## HPX (Hemopexin) in Macaca mulatta

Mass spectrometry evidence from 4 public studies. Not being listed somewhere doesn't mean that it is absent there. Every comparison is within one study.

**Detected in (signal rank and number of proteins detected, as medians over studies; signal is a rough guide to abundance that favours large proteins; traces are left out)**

cerebrospinal fluid	no. 19 of 750 (1 study)
seminal plasma	no. 37 of 1600 (1 study)
carotid artery	no. 200 of 4500 (1 study)
femoral vein	no. 190 of 3300 (1 study)
thyroid gland	no. 240 of 5000 (1 study)
aortic arch	no. 240 of 4800 (1 study)
ovary	no. 240 of 4400 (1 study)
skin of back	no. 290 of 5300 (1 study)
uterus	no. 290 of 4800 (1 study)
lung	no. 420 of 6200 (1 study)
femoral artery	no. 320 of 3500 (1 study)
facial skin	no. 330 of 3400 (1 study)
cecum	no. 530 of 6500 (1 study)
thymus	no. 570 of 6800 (1 study)
stomach	no. 630 of 6600 (1 study)
adrenal gland	no. 660 of 7100 (1 study)
ileocecum	no. 600 of 5300 (1 study)
fallopian tube	no. 680 of 6400 (1 study)
heart	no. 560 of 3300 (1 study)
liver	no. 700 of 4900 (1 study)
kidney	no. 800 of 5900 (1 study)
pituitary gland	no. 1000 of 7200 (1 study)
duodenum	no. 960 of 5900 (1 study)
pancreas	no. 1000 of 5300 (1 study)
spleen	no. 1300 of 6400 (1 study)
skeletal muscle	no. 1200 of 2000 (1 study)
hippocampus	no. 2300 of 5800 (1 study)
hypothalamus	no. 3700 of 6100 (1 study)
supramarginal gyrus	no. 3800 of 6200 (1 study)

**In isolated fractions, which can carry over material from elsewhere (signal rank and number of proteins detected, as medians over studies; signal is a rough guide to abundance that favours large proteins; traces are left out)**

amniotic fluid, depleted of abundant proteins	no. 61 of 1300 (1 study)

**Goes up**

gestation day 110 vs day 85, in albumin-depleted amniotic fluid from pregnant rhesus macaques: 2.1× (n=7)
gestation day 135 vs day 85, in albumin-depleted amniotic fluid from pregnant rhesus macaques: 2.2× (n=7)
elderly (23-27 years) vs juvenile (3 years), in aortic arch of female rhesus macaques: 2.6× (n=4)
elderly (23-27 years) vs juvenile (3 years), in kidney of female rhesus macaques: 2× (n=4)
elderly (23-27 years) vs juvenile (3 years), in lung of female rhesus macaques: 2.8× (n=4)